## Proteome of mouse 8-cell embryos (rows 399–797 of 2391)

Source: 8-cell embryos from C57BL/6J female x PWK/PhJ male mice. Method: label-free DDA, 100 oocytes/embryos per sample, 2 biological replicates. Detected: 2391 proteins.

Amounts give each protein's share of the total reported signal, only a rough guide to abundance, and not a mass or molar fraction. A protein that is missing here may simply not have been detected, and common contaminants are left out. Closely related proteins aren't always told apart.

| gene | protein id | share (%) | found in |
| --- | --- | --- | --- |
| Etfa | Q99LC5 | 0.021 | 2/2 |
| Slc25a4 | P48962 | 0.021 | 2/2 |
| Polr2d | Q9D7M8 | 0.02 | 2/2 |
| Psmd9 | Q9CR00 | 0.02 | 2/2 |
| Rpl11 | Q9CXW4 | 0.02 | 2/2 |
| Rps7 | P62082 | 0.02 | 2/2 |
| Jpt2 | Q6PGH2 | 0.02 | 2/2 |
| Hnrnpab | Q99020 | 0.02 | 2/2 |
| Scp2 | P32020 | 0.02 | 2/2 |
| Nexn | Q7TPW1 | 0.02 | 2/2 |
| Ddx5 | Q61656 | 0.02 | 2/2 |
| Eci1 | P42125 | 0.02 | 2/2 |
| Rps9 | Q6ZWN5 | 0.02 | 2/2 |
| Rpl5 | P47962 | 0.02 | 2/2 |
| Rps12 | P63323 | 0.02 | 2/2 |
| Rpl17 | Q9CPR4 | 0.02 | 2/2 |
| Vamp7 | P70280 | 0.02 | 2/2 |
| Prune1 | Q8BIW1 | 0.02 | 2/2 |
| Myl12b/Myl9 | Q3THE2 | 0.02 | 2/2 |
| Rfc4 | Q99J62 | 0.02 | 1/2 |
| Qars1 | Q8BML9 | 0.02 | 2/2 |
| Strn | O55106 | 0.02 | 2/2 |
| Rpn1 | Q91YQ5 | 0.02 | 2/2 |
| Tubb2a | Q7TMM9 | 0.019 | 1/2 |
| Pc | Q05920 | 0.019 | 2/2 |
| Hnrnpu | Q8VEK3 | 0.019 | 2/2 |
| Lrrc47 | Q505F5 | 0.019 | 2/2 |
| Rps13 | P62301 | 0.019 | 2/2 |
| Vac14 | Q80WQ2 | 0.019 | 2/2 |
| Rab5c | P35278 | 0.019 | 2/2 |
| Timm44 | O35857 | 0.019 | 2/2 |
| Tpmt | O55060 | 0.019 | 2/2 |
| Qdpr | Q8BVI4 | 0.019 | 2/2 |
| Rpl23 | P62830 | 0.019 | 2/2 |
| Pdia4 | P08003 | 0.019 | 2/2 |
| Phgdh | Q61753 | 0.019 | 2/2 |
| Get3 | O54984 | 0.019 | 2/2 |
| Strap | Q9Z1Z2 | 0.019 | 2/2 |
| Glud1 | P26443 | 0.019 | 2/2 |
| Ctsd | P18242 | 0.018 | 2/2 |
| Rps19 | Q9CZX8 | 0.018 | 2/2 |
| Ube2m | P61082 | 0.018 | 2/2 |
| Srm | Q64674 | 0.018 | 2/2 |
| Rpl18a | P62717 | 0.018 | 2/2 |
| Sypl1 | O09117 | 0.018 | 2/2 |
| Eif3l | Q8QZY1 | 0.018 | 2/2 |
| Tubb3 | Q9ERD7 | 0.018 | 2/2 |
| Ddx1 | Q91VR5 | 0.018 | 2/2 |
| Atp5po | Q9DB20 | 0.018 | 2/2 |
| Rps14 | P62264 | 0.018 | 2/2 |
| Eif5 | P59325 | 0.018 | 2/2 |
| Rbbp7 | Q60973 | 0.018 | 2/2 |
| Rps25 | P62852 | 0.018 | 2/2 |
| Apoo | Q9DCZ4 | 0.018 | 2/2 |
| Rhot1 | Q8BG51 | 0.018 | 2/2 |
| Cox5a | P12787 | 0.018 | 2/2 |
| Xpo7 | Q9EPK7 | 0.018 | 2/2 |
| Pfdn2 | O70591 | 0.018 | 2/2 |
| Btf3l4 | Q9CQH7 | 0.018 | 2/2 |
| Hnrnpc | Q9Z204 | 0.018 | 2/2 |
| Cap1 | P40124 | 0.017 | 2/2 |
| Kdm2b | Q6P1G2 | 0.017 | 2/2 |
| Txndc5 | Q91W90 | 0.017 | 2/2 |
| Rpl10a | P53026 | 0.017 | 2/2 |
| Ckap5 | A2AGT5 | 0.017 | 2/2 |
| Btrc | Q3ULA2 | 0.017 | 2/2 |
| Sdha | Q8K2B3 | 0.017 | 2/2 |
| Mapre2 | Q8R001 | 0.017 | 2/2 |
| Itsn2 | Q9Z0R6 | 0.017 | 2/2 |
| Lrrc59 | Q922Q8 | 0.017 | 2/2 |
| Rnpep | Q8VCT3 | 0.017 | 1/2 |
| Dynll2 | Q9D0M5 | 0.017 | 2/2 |
| Syncrip | Q7TMK9 | 0.017 | 2/2 |
| Atp2c1 | Q80XR2 | 0.017 | 2/2 |
| Ddt | O35215 | 0.017 | 2/2 |
| Usp7 | Q6A4J8 | 0.017 | 2/2 |
| Capza2 | P47754 | 0.017 | 2/2 |
| Pafah1b3 | Q61205 | 0.016 | 2/2 |
| Atp5pd | Q9DCX2 | 0.016 | 2/2 |
| Capzb | P47757 | 0.016 | 2/2 |
| Gcat | O88986 | 0.016 | 2/2 |
| Psmc1 | P62192 | 0.016 | 2/2 |
| Grhpr | Q91Z53 | 0.016 | 2/2 |
| Atp5f1c | Q91VR2 | 0.016 | 2/2 |
| Pgm2l1 | Q8CAA7 | 0.016 | 2/2 |
| Vps26a | P40336 | 0.016 | 2/2 |
| Ddx21 | Q9JIK5 | 0.016 | 2/2 |
| Pgd | Q9DCD0 | 0.016 | 2/2 |
| Glrx5 | Q80Y14 | 0.016 | 2/2 |
| Rps18 | P62270 | 0.016 | 2/2 |
| Rpl13a | P19253 | 0.016 | 2/2 |
| Fbxo15 | Q9QZN0 | 0.016 | 2/2 |
| Myo5b | P21271 | 0.016 | 2/2 |
| Mtco2 | P00405 | 0.016 | 2/2 |
| Pfdn6 | Q03958 | 0.016 | 2/2 |
| Plin3 | Q9DBG5 | 0.016 | 2/2 |
| Hmgb2 | P30681 | 0.016 | 2/2 |
| Rps17 | P63276 | 0.016 | 2/2 |
| Mat2a | Q3THS6 | 0.016 | 2/2 |
| Psmc3 | O88685 | 0.016 | 2/2 |
| Ndufa4 | Q62425 | 0.016 | 2/2 |
| Dcun1d1 | Q9QZ73 | 0.016 | 2/2 |
| Pgm1 | Q9D0F9 | 0.016 | 2/2 |
| Psmb4 | P99026 | 0.016 | 2/2 |
| Ctps2 | P70303 | 0.016 | 2/2 |
| Hars1 | Q61035 | 0.016 | 2/2 |
| Dcp1a | Q91YD3 | 0.016 | 2/2 |
| Coro1c | Q9WUM4 | 0.016 | 2/2 |
| Mybbp1a | Q7TPV4 | 0.016 | 2/2 |
| Atic | Q9CWJ9 | 0.015 | 2/2 |
| Pfdn1 | Q9CWM4 | 0.015 | 2/2 |
| Ruvbl1 | P60122 | 0.015 | 2/2 |
| Me2 | Q99KE1 | 0.015 | 2/2 |
| Psmc5 | P62196 | 0.015 | 2/2 |
| Sars1 | P26638 | 0.015 | 2/2 |
| Gfpt1 | P47856 | 0.015 | 2/2 |
| Aars1 | Q8BGQ7 | 0.015 | 2/2 |
| Psmd1 | Q3TXS7 | 0.015 | 2/2 |
| Mthfd1l | Q3V3R1 | 0.015 | 2/2 |
| H3c1 | P68433 | 0.015 | 1/2 |
| Pgls | Q9CQ60 | 0.015 | 2/2 |
| Slc25a3 | Q8VEM8 | 0.015 | 2/2 |
| Ipo7 | Q9EPL8 | 0.015 | 2/2 |
| Cdv3 | Q4VAA2 | 0.015 | 2/2 |
| Gbe1 | Q9D6Y9 | 0.015 | 2/2 |
| Psmc6 | P62334 | 0.015 | 2/2 |
| Ipo9 | Q91YE6 | 0.015 | 2/2 |
| Kgd4 | Q9CQX8 | 0.015 | 2/2 |
| Gys1 | Q9Z1E4 | 0.015 | 2/2 |
| Hprt1 | P00493 | 0.015 | 2/2 |
| Cdc42 | P60766 | 0.015 | 2/2 |
| Cltb | Q6IRU5 | 0.015 | 2/2 |
| Cdk1 | P11440 | 0.015 | 2/2 |
| Stat3 | P42227 | 0.015 | 2/2 |
| Ppp2ca | P63330 | 0.015 | 2/2 |
| Nans | Q99J77 | 0.015 | 2/2 |
| Scfd1 | Q8BRF7 | 0.015 | 2/2 |
| Psmd3 | P14685 | 0.015 | 2/2 |
| Eif3a | P23116 | 0.015 | 2/2 |
| Rab3d | P35276 | 0.015 | 2/2 |
| Ranbp1 | P34022 | 0.014 | 2/2 |
| Rmdn3 | Q3UJU9 | 0.014 | 2/2 |
| Sptan1 | P16546 | 0.014 | 2/2 |
| Banf1 | O54962 | 0.014 | 2/2 |
| Chdh | Q8BJ64 | 0.014 | 2/2 |
| Rragc | Q99K70 | 0.014 | 2/2 |
| Psmf1 | Q8BHL8 | 0.014 | 2/2 |
| Hnrnph1 | O35737 | 0.014 | 2/2 |
| Prdx3 | P20108 | 0.014 | 2/2 |
| Rpl31 | P62900 | 0.014 | 2/2 |
| Eif6 | O55135 | 0.014 | 2/2 |
| Rpl27a | P14115 | 0.014 | 2/2 |
| Psmb1 | O09061 | 0.014 | 2/2 |
| Acp1 | Q9D358 | 0.014 | 2/2 |
| Rps20 | P60867 | 0.014 | 2/2 |
| Tnpo1 | Q8BFY9 | 0.014 | 2/2 |
| Ubfd1 | Q78JW9 | 0.014 | 2/2 |
| Sae1 | Q9R1T2 | 0.014 | 2/2 |
| Cyb5b | Q9CQX2 | 0.014 | 2/2 |
| Igbp1 | Q61249 | 0.014 | 2/2 |
| Hibadh | Q99L13 | 0.014 | 2/2 |
| Cdk5 | P49615 | 0.014 | 2/2 |
| Cad | B2RQC6 | 0.014 | 2/2 |
| Parl | Q5XJY4 | 0.014 | 2/2 |
| Rps6 | P62754 | 0.014 | 2/2 |
| Rps23 | P62267 | 0.014 | 2/2 |
| Psmb3 | Q9R1P1 | 0.014 | 2/2 |
| Pcca | Q91ZA3 | 0.014 | 2/2 |
| Nln | Q91YP2 | 0.014 | 2/2 |
| Cox5b | P19536 | 0.013 | 2/2 |
| Lyplal1 | Q3UFF7 | 0.013 | 2/2 |
| Adsl | P54822 | 0.013 | 2/2 |
| Usp15 | Q8R5H1 | 0.013 | 2/2 |
| Uba2 | Q9Z1F9 | 0.013 | 2/2 |
| Rps28 | P62858 | 0.013 | 2/2 |
| Hpcal1 | P62748 | 0.013 | 2/2 |
| Rab4a | P56371 | 0.013 | 2/2 |
| Aimp1 | P31230 | 0.013 | 2/2 |
| Rps16 | P14131 | 0.013 | 2/2 |
| Oog1 | E9Q5G7 | 0.013 | 2/2 |
| Ddi2 | A2ADY9 | 0.013 | 2/2 |
| Ubqln1 | Q8R317 | 0.013 | 2/2 |
| Ptbp1 | P17225 | 0.013 | 2/2 |
| Nub1 | P54729 | 0.013 | 2/2 |
| Mms19 | Q9D071 | 0.013 | 2/2 |
| Sec31a | Q3UPL0 | 0.013 | 2/2 |
| Gmps | Q3THK7 | 0.013 | 2/2 |
| Rtcb | Q99LF4 | 0.013 | 2/2 |
| Dnaja3 | Q99M87 | 0.013 | 2/2 |
| Atp1a1 | Q8VDN2 | 0.013 | 2/2 |
| Rpn2 | Q9DBG6 | 0.013 | 2/2 |
| Tfrc | Q62351 | 0.013 | 2/2 |
| Npepps | Q11011 | 0.013 | 2/2 |
| Tcl1b1 | P56840 | 0.013 | 2/2 |
| Pdzk1 | Q9JIL4 | 0.013 | 2/2 |
| Ppib | P24369 | 0.013 | 2/2 |
| Fam3c | Q91VU0 | 0.013 | 2/2 |
| Ppp1r7 | Q3UM45 | 0.013 | 2/2 |
| Rps11 | P62281 | 0.013 | 2/2 |
| Tbca | P48428 | 0.013 | 2/2 |
| Gsr | P47791 | 0.013 | 2/2 |
| Rac1/Rac3/Rac2 | P63001 | 0.013 | 2/2 |
| Clybl | Q8R4N0 | 0.013 | 2/2 |
| Mapre1 | Q61166 | 0.013 | 2/2 |
| Chchd3 | Q9CRB9 | 0.013 | 2/2 |
| Rps10 | P63325 | 0.012 | 2/2 |
| Ube2l3 | P68037 | 0.012 | 2/2 |
| Atg5 | Q99J83 | 0.012 | 2/2 |
| Eif3c | Q8R1B4 | 0.012 | 2/2 |
| Letm1 | Q9Z2I0 | 0.012 | 2/2 |
| Cmpk1 | Q9DBP5 | 0.012 | 2/2 |
| Hnrnpd | Q60668 | 0.012 | 2/2 |
| Lrrc40 | Q9CRC8 | 0.012 | 2/2 |
| Mtap | Q9CQ65 | 0.012 | 2/2 |
| Huwe1 | Q7TMY8 | 0.012 | 2/2 |
| Pdha1 | P35486 | 0.012 | 2/2 |
| Clic4 | Q9QYB1 | 0.012 | 2/2 |
| Arih1 | Q9Z1K5 | 0.012 | 2/2 |
| Nolc1 | E9Q5C9 | 0.012 | 2/2 |
| Ndufs1 | Q91VD9 | 0.012 | 2/2 |
| Clpb | Q60649 | 0.012 | 2/2 |
| Supt16h | Q920B9 | 0.012 | 2/2 |
| Vbp1 | P61759 | 0.012 | 2/2 |
| Psat1 | Q99K85 | 0.012 | 2/2 |
| Actn1 | Q7TPR4 | 0.012 | 2/2 |
| Rps5 | P97461 | 0.012 | 2/2 |
| Metap2 | O08663 | 0.012 | 2/2 |
| Ptpn11 | P35235 | 0.012 | 2/2 |
| Cops8 | Q8VBV7 | 0.012 | 2/2 |
| Cox7a2 | P48771 | 0.012 | 2/2 |
| Capza1 | P47753 | 0.012 | 2/2 |
| Tfam | P40630 | 0.012 | 2/2 |
| Chchd6 | Q91VN4 | 0.012 | 2/2 |
| Nrdc | Q8BHG1 | 0.012 | 2/2 |
| Usp14 | Q9JMA1 | 0.012 | 2/2 |
| Diaph1 | O08808 | 0.012 | 2/2 |
| Psap | Q61207 | 0.012 | 2/2 |
| Rdh11 | Q9QYF1 | 0.012 | 1/2 |
| Naa50 | Q6PGB6 | 0.012 | 2/2 |
| Phpt1 | Q9DAK9 | 0.012 | 2/2 |
| Pcbp2 | Q61990 | 0.012 | 2/2 |
| Dctn2 | Q99KJ8 | 0.012 | 2/2 |
| Tigar | Q8BZA9 | 0.012 | 2/2 |
| H1-5 | P43276 | 0.011 | 2/2 |
| Psma2 | P49722 | 0.011 | 2/2 |
| Pgp | Q8CHP8 | 0.011 | 2/2 |
| Nars1 | Q8BP47 | 0.011 | 2/2 |
| Etfb | Q9DCW4 | 0.011 | 2/2 |
| Kars1 | Q99MN1 | 0.011 | 2/2 |
| Nipsnap1 | O55125 | 0.011 | 2/2 |
| Ivd | Q9JHI5 | 0.011 | 2/2 |
| Idh3g | P70404 | 0.011 | 2/2 |
| Rpl24 | Q8BP67 | 0.011 | 2/2 |
| Rplp1 | P47955 | 0.011 | 2/2 |
| Tmed10 | Q9D1D4 | 0.011 | 2/2 |
| G3bp2 | P97379 | 0.011 | 2/2 |
| Srsf1 | Q6PDM2 | 0.011 | 2/2 |
| Ttll12 | Q3UDE2 | 0.011 | 2/2 |
| Lancl1 | O89112 | 0.011 | 2/2 |
| Cdc37 | Q61081 | 0.011 | 2/2 |
| Fsd1 | Q7TPM6 | 0.011 | 2/2 |
| Csnk2a1 | Q60737 | 0.011 | 2/2 |
| Psmc4 | P54775 | 0.011 | 2/2 |
| Psmb6 | Q60692 | 0.011 | 2/2 |
| Tm9sf2 | P58021 | 0.011 | 2/2 |
| Hdgf | P51859 | 0.011 | 2/2 |
| Hnrnpl | Q8R081 | 0.011 | 2/2 |
| Hyou1 | Q9JKR6 | 0.011 | 2/2 |
| Arpc1b | Q9WV32 | 0.011 | 2/2 |
| Nup93 | Q8BJ71 | 0.011 | 2/2 |
| Echs1 | Q8BH95 | 0.011 | 2/2 |
| Pik3r1 | P26450 | 0.011 | 2/2 |
| Acot7 | Q91V12 | 0.011 | 2/2 |
| Arpc2 | Q9CVB6 | 0.011 | 2/2 |
| Rps26 | P62855 | 0.011 | 2/2 |
| Atp5f1d | Q9D3D9 | 0.011 | 2/2 |
| Camk2g | Q923T9 | 0.011 | 2/2 |
| Lpin2 | Q99PI5 | 0.011 | 2/2 |
| Actr1a | P61164 | 0.011 | 2/2 |
| Cope | O89079 | 0.011 | 2/2 |
| Aldh6a1 | Q9EQ20 | 0.011 | 2/2 |
| Jpt1 | P97825 | 0.011 | 2/2 |
| Taldo1 | Q93092 | 0.011 | 2/2 |
| Crip2 | Q9DCT8 | 0.011 | 2/2 |
| Dars1 | Q922B2 | 0.01 | 2/2 |
| Fam151a | Q8QZW3 | 0.01 | 2/2 |
| Tcea1 | P10711 | 0.01 | 2/2 |
| Abcf1 | Q6P542 | 0.01 | 2/2 |
| Rab3gap2 | Q8BMG7 | 0.01 | 2/2 |
| Cul3 | Q9JLV5 | 0.01 | 2/2 |
| Serbp1 | Q9CY58 | 0.01 | 2/2 |
| Psmb5 | O55234 | 0.01 | 2/2 |
| Gk | Q64516 | 0.01 | 2/2 |
| Anp32a | O35381 | 0.01 | 2/2 |
| Hook1 | Q8BIL5 | 0.01 | 2/2 |
| Dppa3 | Q8QZY3 | 0.01 | 2/2 |
| Txnl1 | Q8CDN6 | 0.01 | 2/2 |
| Iqgap1 | Q9JKF1 | 0.01 | 2/2 |
| Dcakd | Q8BHC4 | 0.01 | 2/2 |
| Rcc2 | Q8BK67 | 0.01 | 2/2 |
| Eif1ax | Q8BMJ3 | 0.01 | 2/2 |
| Wdr12 | Q9JJA4 | 0.01 | 1/2 |
| Micu2 | Q8CD10 | 0.01 | 2/2 |
| Dlgap4 | B1AZP2 | 0.01 | 2/2 |
| Arl3 | Q9WUL7 | 0.01 | 2/2 |
| Rrm2b | Q6PEE3 | 0.01 | 2/2 |
| Timd2 | Q8R183 | 0.01 | 2/2 |
| Stx12 | Q9ER00 | 0.01 | 2/2 |
| Cycs | P62897 | 0.01 | 2/2 |
| Prdx6 | O08709 | 0.01 | 2/2 |
| Ppid | Q9CR16 | 0.01 | 2/2 |
| Clta | O08585 | 0.01 | 2/2 |
| Slc12a9 | Q99MR3 | 0.0099 | 2/2 |
| Psmd13 | Q9WVJ2 | 0.0099 | 2/2 |
| Acot8 | P58137 | 0.0099 | 2/2 |
| Gnai2 | P08752 | 0.0099 | 2/2 |
| Rpl14 | Q9CR57 | 0.0098 | 2/2 |
| Lsm1 | Q8VC85 | 0.0098 | 2/2 |
| Nadk2 | Q8C5H8 | 0.0098 | 2/2 |
| Supv3l1 | Q80YD1 | 0.0098 | 2/2 |
| Relch | Q148V7 | 0.0097 | 2/2 |
| Etf1 | Q8BWY3 | 0.0097 | 2/2 |
| Cnot1 | Q6ZQ08 | 0.0097 | 2/2 |
| Lamtor1 | Q9CQ22 | 0.0097 | 2/2 |
| Afdn | Q9QZQ1 | 0.0097 | 2/2 |
| Tardbp | Q921F2 | 0.0096 | 2/2 |
| Atp6v0d1 | P51863 | 0.0095 | 2/2 |
| Dnajb4 | Q9D832 | 0.0095 | 2/2 |
| Aco1 | P28271 | 0.0095 | 2/2 |
| Eif4e3 | Q9DBB5 | 0.0095 | 2/2 |
| Aldh4a1 | Q8CHT0 | 0.0094 | 2/2 |
| Eef2k | O08796 | 0.0094 | 2/2 |
| Rpl13 | P47963 | 0.0094 | 2/2 |
| Acaa1a | Q921H8 | 0.0094 | 2/2 |
| Psmd12 | Q9D8W5 | 0.0094 | 2/2 |
| Copg2 | Q9QXK3 | 0.0093 | 2/2 |
| Bola2 | Q8BGS2 | 0.0093 | 2/2 |
| Tacc2 | Q9JJG0 | 0.0093 | 2/2 |
| Psma1 | Q9R1P4 | 0.0093 | 2/2 |
| Fkbp1a | P26883 | 0.0093 | 2/2 |
| Rpl30 | P62889 | 0.0093 | 2/2 |
| Txndc17 | Q9CQM5 | 0.0093 | 2/2 |
| Ube2i | P63280 | 0.0093 | 2/2 |
| Rpl10/Rpl10l | Q6ZWV3 | 0.0092 | 2/2 |
| Rpl22 | P67984 | 0.0092 | 2/2 |
| Flna | Q8BTM8 | 0.0091 | 2/2 |
| Atl1 | Q8BH66 | 0.0091 | 2/2 |
| Pex14 | Q9R0A0 | 0.0091 | 2/2 |
| Dtx2 | Q8R3P2 | 0.0091 | 2/2 |
| Psma4 | Q9R1P0 | 0.009 | 2/2 |
| Hmgb1 | P63158 | 0.009 | 2/2 |
| Aspscr1 | Q8VBT9 | 0.009 | 2/2 |
| Nme2 | Q01768 | 0.009 | 2/2 |
| Eif4a3 | Q91VC3 | 0.0089 | 2/2 |
| Dbi | P31786 | 0.0089 | 2/2 |
| Ssrp1 | Q08943 | 0.0089 | 2/2 |
| Hdlbp | Q8VDJ3 | 0.0089 | 2/2 |
| Pld1 | Q9Z280 | 0.0089 | 2/2 |
| Lmnb1 | P14733 | 0.0089 | 2/2 |
| Paics | Q9DCL9 | 0.0089 | 2/2 |
| Lman2 | Q9DBH5 | 0.0089 | 2/2 |
| Ptbp2 | Q91Z31 | 0.0089 | 2/2 |
| Nceh1 | Q8BLF1 | 0.0088 | 2/2 |
| Aprt | P08030 | 0.0088 | 2/2 |
| Psmb2 | Q9R1P3 | 0.0088 | 2/2 |
| Eif5b | Q05D44 | 0.0088 | 2/2 |
| Rps24 | P62849 | 0.0088 | 2/2 |
| Lsm2 | O35900 | 0.0087 | 2/2 |
| Pik3cd | O35904 | 0.0087 | 2/2 |
| Cast | P51125 | 0.0087 | 2/2 |
| Cdo1 | P60334 | 0.0087 | 2/2 |
| Lsm6 | P62313 | 0.0087 | 2/2 |
| Top1 | Q04750 | 0.0087 | 2/2 |
| Tmed9 | Q99KF1 | 0.0087 | 2/2 |
| Wars1 | P32921 | 0.0087 | 2/2 |
| Calcoco2 | A2A6M5 | 0.0087 | 2/2 |
| Sart3 | Q9JLI8 | 0.0086 | 2/2 |
| Slc25a15 | Q9WVD5 | 0.0086 | 2/2 |
| Atp6v1c1 | Q9Z1G3 | 0.0086 | 2/2 |
| Hspa2 | P17156 | 0.0085 | 2/2 |
| Spr | Q64105 | 0.0085 | 2/2 |
| Ola1 | Q9CZ30 | 0.0085 | 2/2 |
| Sod2 | P09671 | 0.0085 | 2/2 |
| Myo6 | Q64331 | 0.0085 | 2/2 |
| Ppp1cc | P63087 | 0.0085 | 2/2 |
| Esd | Q9R0P3 | 0.0085 | 2/2 |
| Eftud2 | O08810 | 0.0084 | 2/2 |
| Pitpna | P53810 | 0.0084 | 2/2 |
| Kif23 | E9Q5G3 | 0.0084 | 2/2 |
| Psma3 | O70435 | 0.0084 | 2/2 |
| Gpx1 | P11352 | 0.0084 | 2/2 |
| Dync1li1 | Q8R1Q8 | 0.0083 | 2/2 |
| Rangap1 | P46061 | 0.0083 | 2/2 |
| Mcm3 | P25206 | 0.0083 | 2/2 |
| Lars1 | Q8BMJ2 | 0.0082 | 2/2 |
| Eif1 | P48024 | 0.0082 | 2/2 |
| Atl3 | Q91YH5 | 0.0082 | 2/2 |
| Pfkl | P12382 | 0.0082 | 2/2 |
| Q91V76 | Q91V76 | 0.0082 | 2/2 |